**Plasma membrane-enriched proteome of the human neuroblastoma xenograft COG-N-549x grown in mice (1 to 245 of 4426)**

COG-N-549x is a patient-derived neuroblastoma xenograft maintained in immunodeficient mice. Tumours were fractionated to enrich plasma membrane by sucrose-gradient ultracentrifugation, and the fraction was analysed by label-free mass spectrometry to identify candidate immunotherapy targets on the tumour surface.

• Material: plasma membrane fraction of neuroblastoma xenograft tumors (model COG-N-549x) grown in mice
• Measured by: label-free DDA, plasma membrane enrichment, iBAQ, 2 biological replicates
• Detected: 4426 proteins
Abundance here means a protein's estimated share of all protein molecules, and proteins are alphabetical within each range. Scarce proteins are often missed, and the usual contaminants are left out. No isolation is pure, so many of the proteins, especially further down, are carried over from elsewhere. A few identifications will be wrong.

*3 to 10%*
Gene	Description	Usual location
TUBA1B	Tubulin alpha-1B chain	cytoplasm and cytoskeleton

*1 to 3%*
Gene	Protein	Usual location
ACTG1	Actin, cytoplasmic 2	cytoplasm and cytoskeleton
CFL1	Cofilin-1	nucleus and cytoplasm
DBH	Dopamine beta-hydroxylase	cytoplasmic vesicle and secretory vesicle lumen
GNB1	Guanine nucleotide-binding protein G(I)/G(S)/G(T) subunit beta-1	
H2BC21/H2BC3/H2BC17/…	Histone H2B type 2-E	nucleus and chromosome
H4C1	Histone H4	nucleus and chromosome
TUBB4B	Tubulin beta-4B chain	cytoplasm and cytoskeleton

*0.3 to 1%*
Gene	Protein name	Usual location
ARHGDIA	Rho GDP-dissociation inhibitor 1	cytoplasm
ATP1A3	Sodium/potassium-transporting ATPase subunit alpha-3	cell membrane
ATP1B1	Sodium/potassium-transporting ATPase subunit beta-1	cell membrane and apical cell membrane
BASP1	Brain acid soluble protein 1	cell membrane and cell projection
CALM3/CALM2/CALM1	Calmodulin-3	cytoplasm and cytoskeleton
CD81	CD81 antigen	cell membrane and basolateral cell membrane
CD9	CD9 antigen	cell membrane and membrane
EEF1A1/EEF1A1P5	Elongation factor 1-alpha 1	cytoplasm and nucleus
FIS1	Mitochondrial fission 1 protein	mitochondrion and peroxisome
GAP43	Neuromodulin	cell membrane and cell projection
GAPDH	Glyceraldehyde-3-phosphate dehydrogenase	cytoplasm and cytosol
GNAI3	Guanine nucleotide-binding protein G(i) subunit alpha-3	cytoplasm and cell membrane
GNAO1	Guanine nucleotide-binding protein G(o) subunit alpha	cell membrane and membrane
GNB2	Guanine nucleotide-binding protein G(I)/G(S)/G(T) subunit beta-2	cytoplasm and perinuclear region
GNG2	Guanine nucleotide-binding protein G(I)/G(S)/G(O) subunit gamma-2	cell membrane
GNG3	Guanine nucleotide-binding protein G(I)/G(S)/G(O) subunit gamma-3	cell membrane
GNG4	Guanine nucleotide-binding protein G(I)/G(S)/G(O) subunit gamma-4	cell membrane
H2AC20/H2AC18	Histone H2A type 2-C	nucleus and chromosome
H2AX/H2AC1	Histone H2AX	nucleus and chromosome
H3C1/H3-4/H3-5	Histone H3.1	nucleus and chromosome
H3C15	Histone H3.2	nucleus and chromosome
HSP90AA1	Heat shock protein HSP 90-alpha	nucleus and cytoplasm
HSP90AB1	Heat shock protein HSP 90-beta	cytoplasm and melanosome
HSPA5	Endoplasmic reticulum chaperone BiP	endoplasmic reticulum and melanosome
HSPA8	Heat shock cognate 71 kDa protein	cytoplasm and melanosome
LDHA	L-lactate dehydrogenase A chain	cytoplasm
NCAM1	Neural cell adhesion molecule 1	cell membrane and secreted
NDRG1	Protein NDRG1	cytoplasm and cytosol
NME1	Nucleoside diphosphate kinase A	cytoplasm and nucleus
PFN1	Profilin-1	cytoplasm and cytoskeleton
PKM	Pyruvate kinase PKM	cytoplasm and nucleus
PPIA	Peptidyl-prolyl cis-trans isomerase A	cytoplasm and secreted
PTMA	Prothymosin alpha	nucleus
RAP1A	Ras-related protein Rap-1A	cell membrane and cytoplasm
RHOA	Transforming protein RhoA	cell membrane and cytoplasm
RPLP1	Large ribosomal subunit protein P1	
RPLP2	Large ribosomal subunit protein P2	
THY1	Thy-1 membrane glycoprotein	cell membrane
TUBB	Tubulin beta chain	cytoplasm and cytoskeleton
TUBB2B	Tubulin beta-2B chain	cytoplasm and cytoskeleton
UCHL1	Ubiquitin carboxyl-terminal hydrolase isozyme L1	cytoplasm and endoplasmic reticulum
YWHAE	14-3-3 protein epsilon	nucleus and cytoplasm
YWHAZ	14-3-3 protein zeta/delta	cytoplasm and melanosome

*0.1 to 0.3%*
Symbol	Description	Usual location
ACTC1	Actin, alpha cardiac muscle 1	cytoplasm and cytoskeleton
ALDOA	Fructose-bisphosphate aldolase A	cytoplasm and myofibril
ANXA6	Annexin A6	cytoplasm and melanosome
ARF1	ADP-ribosylation factor 1	Golgi and synapse
ARF4	ADP-ribosylation factor 4	Golgi and membrane
ARHGAP36	Rho GTPase-activating protein 36	
ATP1A1	Sodium/potassium-transporting ATPase subunit alpha-1	cell membrane and basolateral cell membrane
ATP5F1A	ATP synthase F(1) complex subunit alpha, mitochondrial	mitochondrion and cell membrane
ATP5F1B	ATP synthase F(1) complex subunit beta, mitochondrial	mitochondrion
ATP6V1A	V-type proton ATPase catalytic subunit A	cytoplasm and cytosol
ATP6V1B2	V-type proton ATPase subunit B, brain isoform	apical cell membrane and melanosome
ATP6V1E1	V-type proton ATPase subunit E 1	apical cell membrane and cytoplasmic vesicle
ATP6V1G1	V-type proton ATPase subunit G 1	apical cell membrane
BSG	Basigin	melanosome and cell membrane
CALR	Calreticulin	endoplasmic reticulum and cytoplasm
CANX	Calnexin	endoplasmic reticulum and mitochondrion
CCT2	T-complex protein 1 subunit beta	cytoplasm
CCT5	T-complex protein 1 subunit epsilon	cytoplasm and cytoskeleton
CD59	CD59 glycoprotein	cell membrane and secreted
CD99	CD99 antigen	membrane
CDC42	Cell division control protein 42 homolog	cell membrane and cytoplasm
CHGA	Chromogranin-A	secreted and cytoplasmic vesicle
CKB	Creatine kinase B-type	cytoplasm and cytosol
CLTC	Clathrin heavy chain 1	cytoplasmic vesicle membrane and membrane
CNTFR	Ciliary neurotrophic factor receptor subunit alpha	cell membrane
CTNNA1	Catenin alpha-1	cytoplasm and cytoskeleton
CTNNB1	Catenin beta-1	cytoplasm and nucleus
CYB561	Transmembrane ascorbate-dependent reductase CYB561	cytoplasmic vesicle and secretory vesicle
CYB5R3	NADH-cytochrome b5 reductase 3	endoplasmic reticulum and mitochondrion
DPYSL2	Dihydropyrimidinase-related protein 2	cytoplasm and cytosol
EEF2	Elongation factor 2	cytoplasm and nucleus
EIF4A1	Eukaryotic initiation factor 4A-I	cytoplasm and perinuclear region
EIF5A/EIF5AL1	Eukaryotic translation initiation factor 5A-1	cytoplasm and nucleus
ENO1	Alpha-enolase	cytoplasm and cell membrane
FABP5	Fatty acid-binding protein 5	cytoplasm and nucleus
FLOT1	Flotillin-1	cell membrane and endosome
FLOT2	Flotillin-2	cell membrane and membrane
FXYD6	FXYD domain-containing ion transport regulator 6	cell membrane
GAL	Galanin peptides	secreted
GDI2	Rab GDP dissociation inhibitor beta	cytoplasm and membrane
GNAI2	Guanine nucleotide-binding protein G(i) subunit alpha-2	cytoplasm and cytoskeleton
GNAQ	Guanine nucleotide-binding protein G(q) subunit alpha	cell membrane and Golgi
GNB4	Guanine nucleotide-binding protein subunit beta-4	
GNG10	Guanine nucleotide-binding protein G(I)/G(S)/G(O) subunit gamma-10	cell membrane
GNG5	Guanine nucleotide-binding protein G(I)/G(S)/G(O) subunit gamma-5	cell membrane
GSTP1	Glutathione S-transferase P	cytoplasm and mitochondrion
H1-2	Histone H1.2	nucleus and chromosome
H1-5	Histone H1.5	nucleus and chromosome
H2AZ2/H2AZ1	Histone H2A.V	nucleus and chromosome
HMGB1/HMGB1P1	High mobility group protein B1	nucleus and chromosome
HNRNPK	Heterogeneous nuclear ribonucleoprotein K	cytoplasm and nucleus
HRAS	GTPase HRas	cell membrane and Golgi
HSD17B12	Very-long-chain 3-oxoacyl-CoA reductase	endoplasmic reticulum
HSP90B1	Endoplasmin	endoplasmic reticulum and sarcoplasmic reticulum lumen
HSPA1B/HSPA1A	Heat shock 70 kDa protein 1B	cytoplasm and cytoskeleton
KPNB1	Importin subunit beta-1	cytoplasm and nucleus
L1CAM	Neural cell adhesion molecule L1	cell membrane and cell projection
LDHB	L-lactate dehydrogenase B chain	cytoplasm and mitochondrion
LGALS1	Galectin-1	secreted and extracellular space
LYN	Tyrosine-protein kinase Lyn	cell membrane and nucleus
MARCKS	Myristoylated alanine-rich C-kinase substrate	cell membrane and cytoplasm
MARCKSL1	MARCKS-related protein	cytoplasm and cytoskeleton
MYL12B	Myosin regulatory light chain 12B	
MYL6	Myosin light polypeptide 6	
NRP1	Neuropilin-1	secreted and mitochondrion
PAFAH1B2	Platelet-activating factor acetylhydrolase IB subunit alpha2	cytoplasm
PCBP1	Poly(rC)-binding protein 1	nucleus and cytoplasm
PDIA3	Protein disulfide-isomerase A3	endoplasmic reticulum and melanosome
PEBP1	Phosphatidylethanolamine-binding protein 1	cytoplasm
PGK1	Phosphoglycerate kinase 1	cytoplasm and cytosol
PHB1	Prohibitin 1	mitochondrion and nucleus
PPIB	Peptidyl-prolyl cis-trans isomerase B	virion and endoplasmic reticulum
PRDX1	Peroxiredoxin-1	cytoplasm and melanosome
PRDX2	Peroxiredoxin-2	cytoplasm
PRKACA	cAMP-dependent protein kinase catalytic subunit alpha	cytoplasm and cell membrane
RAB11B	Ras-related protein Rab-11B	recycling endosome membrane and cytoplasmic vesicle
RAB14	Ras-related protein Rab-14	recycling endosome and early endosome membrane
RAB1A	Ras-related protein Rab-1A	Golgi and endoplasmic reticulum
RAB2A	Ras-related protein Rab-2A	endoplasmic reticulum and melanosome
RAB35	Ras-related protein Rab-35	cell membrane and membrane
RAB5C	Ras-related protein Rab-5C	cell membrane and early endosome membrane
RAB7A	Ras-related protein Rab-7a	cytoplasmic vesicle and phagosome membrane
RAC1	Ras-related C3 botulinum toxin substrate 1	cell membrane and melanosome
RAN	GTP-binding nuclear protein Ran	nucleus and cytoplasm
RANBP1	Ran-specific GTPase-activating protein	
RAP1B/RAP1BL	Ras-related protein Rap-1b	cell membrane and cytoplasm
RBP1	Retinol-binding protein 1	cytoplasm and lipid droplet
RFTN1	Raftlin	cell membrane and cytoplasm
RPL12	Large ribosomal subunit protein uL11	cytoplasm
RPL18	Large ribosomal subunit protein eL18	cytoplasm and cytosol
RPL7A	Large ribosomal subunit protein eL8	cytoplasm
RPLP0/RPLP0P6	Large ribosomal subunit protein uL10	nucleus and cytoplasm
RPS27A	Ubiquitin-ribosomal protein eS31 fusion protein	cytoplasm and nucleus
S100A11	Protein S100-A11	cytoplasm and nucleus
SCAMP3	Secretory carrier-associated membrane protein 3	membrane
SET	Protein SET	cytoplasm and cytosol
SLC2A1	Solute carrier family 2, facilitated glucose transporter member 1	cell membrane and melanosome
SOD1	Superoxide dismutase [Cu-Zn]	cytoplasm and nucleus
SPCS1	Signal peptidase complex subunit 1	endoplasmic reticulum
STMN1	Stathmin	cytoplasm and cytoskeleton
STX1A	Syntaxin-1A	cytoplasmic vesicle and secretory vesicle
STXBP1	Syntaxin-binding protein 1	cytoplasm and cytosol
SUMO2/SUMO4	Small ubiquitin-related modifier 2	nucleus and pml body
TAGLN2	Transgelin-2	
TH	Tyrosine 3-monooxygenase	cytoplasm and perinuclear region
TMEM63B	Mechanosensitive cation channel TMEM63B	cell membrane and endoplasmic reticulum
TMSB4X	Thymosin beta-4	cytoplasm and cytoskeleton
TUBA1C	Tubulin alpha-1C chain	cytoplasm and cytoskeleton
TUBB3	Tubulin beta-3 chain	cytoplasm and cytoskeleton
TUBB8	Tubulin beta-8 chain	cytoplasm and cytoskeleton
UBE2N/UBE2NL	Ubiquitin-conjugating enzyme E2 N	nucleus and cytoplasm
VAMP3	Vesicle-associated membrane protein 3	early endosome membrane and recycling endosome membrane
VAT1	Synaptic vesicle membrane protein VAT-1 homolog	cytoplasm and mitochondrion
VIM	Vimentin	cytoplasm and cytoskeleton
YWHAB	14-3-3 protein beta/alpha	cytoplasm and melanosome
YWHAG	14-3-3 protein gamma	cytoplasm and cytosol
YWHAH	14-3-3 protein eta	
YWHAQ	14-3-3 protein theta	cytoplasm

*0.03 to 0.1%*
Symbol	Protein name	Usual location
AHSA1	Activator of 90 kDa heat shock protein ATPase homolog 1	cytoplasm and cytosol
ANP32A	Acidic leucine-rich nuclear phosphoprotein 32 family member A	nucleus and cytoplasm
ANXA2	Annexin A2	secreted and extracellular space
ARL8B	ADP-ribosylation factor-like protein 8B	late endosome membrane and lysosome
ATP1B3	Sodium/potassium-transporting ATPase subunit beta-3	apical cell membrane and basolateral cell membrane
ATP6V0A1	V-type proton ATPase 116 kDa subunit a 1	cytoplasmic vesicle and clathrin-coated vesicle membrane
ATP6V0D1	V-type proton ATPase subunit d 1	membrane and lysosome
BOLA2	BolA-like protein 2	cytoplasm and nucleus
CACYBP	Calcyclin-binding protein	nucleus and cytoplasm
CADM1	Cell adhesion molecule 1	cell membrane and synapse
CAP1	Adenylyl cyclase-associated protein 1	cell membrane
CAPZB	F-actin-capping protein subunit beta	cytoplasm and cytoskeleton
CARTPT	Cocaine- and amphetamine-regulated transcript protein	secreted
CAV1	Caveolin-1	Golgi and cell membrane
CCT3	T-complex protein 1 subunit gamma	cytoplasm
CCT4	T-complex protein 1 subunit delta	cytoplasm and melanosome
CCT7	T-complex protein 1 subunit eta	cytoplasm
CHGB	Secretogranin-1	secreted
CNTN1	Contactin-1	cell membrane
COX7A2	Cytochrome c oxidase subunit 7A2, mitochondrial	mitochondrion
CRMP1	Dihydropyrimidinase-related protein 1	cytoplasm and cytoskeleton
CTNNA2	Catenin alpha-2	cell membrane and cytoplasm
EEF1A2	Elongation factor 1-alpha 2	endoplasmic reticulum
FABP4	Fatty acid-binding protein, adipocyte	cytoplasm and nucleus
FSCN1	Fascin	cytoplasm and cytosol
GANAB	Neutral alpha-glucosidase AB	endoplasmic reticulum and Golgi
GDAP1	Ganglioside-induced differentiation-associated protein 1	mitochondrion and cytoplasm
GDI1	Rab GDP dissociation inhibitor alpha	cytoplasm and Golgi
H2BC14/H2BC15/H2BC9/…	Histone H2B type 1-M	nucleus and chromosome
HINT1	Adenosine 5'-monophosphoramidase HINT1	cytoplasm and nucleus
HMGB2	High mobility group protein B2	nucleus and chromosome
ITGB1	Integrin beta-1	cell membrane and cell projection
LAMTOR5	Ragulator complex protein LAMTOR5	lysosome and cytoplasm
LRRC59	Leucine-rich repeat-containing protein 59	microsome membrane and endoplasmic reticulum
MAP1B	Microtubule-associated protein 1B	cytoplasm and cytoskeleton
MIF	Macrophage migration inhibitory factor	secreted and cytoplasm
MTPN	Myotrophin	cytoplasm and nucleus
NAP1L1	Nucleosome assembly protein 1-like 1	nucleus and melanosome
NAPA	Alpha-soluble NSF attachment protein	cell membrane
NME2	Nucleoside diphosphate kinase B	cytoplasm and cell projection
NPM1	Nucleophosmin	nucleus and nucleolus
P4HB	Protein disulfide-isomerase	endoplasmic reticulum and melanosome
PARK7	Parkinson disease protein 7	cell membrane and cytoplasm
PCBP2	Poly(rC)-binding protein 2	nucleus and cytoplasm
PDIA6	Protein disulfide-isomerase A6	endoplasmic reticulum and cell membrane
PGAM1	Phosphoglycerate mutase 1	
PHB2	Prohibitin-2	mitochondrion and cytoplasm
PPP2R1A	Serine/threonine-protein phosphatase 2A 65 kDa regulatory subunit A alpha isoform	cytoplasm and nucleus
PSMA4	Proteasome subunit alpha type-4	cytoplasm and nucleus
PTMS	Parathymosin	
RHOG	Rho-related GTP-binding protein RhoG	cell membrane
RPL10	Large ribosomal subunit protein uL16	cytoplasm
RPL10A	Large ribosomal subunit protein uL1	cytoplasm
RPL11	Large ribosomal subunit protein uL5	nucleus and nucleolus
RPL22	Large ribosomal subunit protein eL22	cytoplasm
RPL30	Large ribosomal subunit protein eL30	cytoplasm
RPL35	Large ribosomal subunit protein uL29	cytoplasm
RPL38	Large ribosomal subunit protein eL38	cytoplasm
RPL4	Large ribosomal subunit protein uL4	cytoplasm
RPL9	Large ribosomal subunit protein uL6	cytoplasm
RPN1	Dolichyl-diphosphooligosaccharide--protein glycosyltransferase subunit 1	endoplasmic reticulum and melanosome
RPN2	Dolichyl-diphosphooligosaccharide--protein glycosyltransferase subunit 2	endoplasmic reticulum
RPS14	Small ribosomal subunit protein uS11	cytoplasm and nucleus
RPS7	Small ribosomal subunit protein eS7	cytoplasm and cytoskeleton
SKP1	S-phase kinase-associated protein 1	
SLC16A1	Monocarboxylate transporter 1	cell membrane and basolateral cell membrane
SLC25A6	ADP/ATP translocase 3	mitochondrion and membrane
SLC3A2	Amino acid transporter heavy chain SLC3A2	apical cell membrane and cell membrane
TCP1	T-complex protein 1 subunit alpha	cytoplasm and cytosol
TMED2	Transmembrane emp24 domain-containing protein 2	cytoplasmic vesicle membrane and cytoplasmic vesicle
TMSB10	Thymosin beta-10	cytoplasm and cytoskeleton
UBE2D3	Ubiquitin-conjugating enzyme E2 D3	cell membrane and endosome membrane
VAMP2	Vesicle-associated membrane protein 2	cytoplasmic vesicle and secretory vesicle
VCP	Transitional endoplasmic reticulum ATPase	cytoplasm and cytosol
VDAC1	Non-selective voltage-gated ion channel VDAC1	mitochondrion and cell membrane
VDAC2	Non-selective voltage-gated ion channel VDAC2	mitochondrion and membrane

Dopamine beta-hydroxylase, neuromodulin, UCHL1, NCAM1 and the neuronal Na+/K+-ATPase alpha-3 subunit reflect the adrenergic neuroblastoma identity, and the stress-responsive protein NDRG1 is also prominent. This tumour appears rich in blood, and mouse stromal proteins may be counted as human because only human sequences were searched.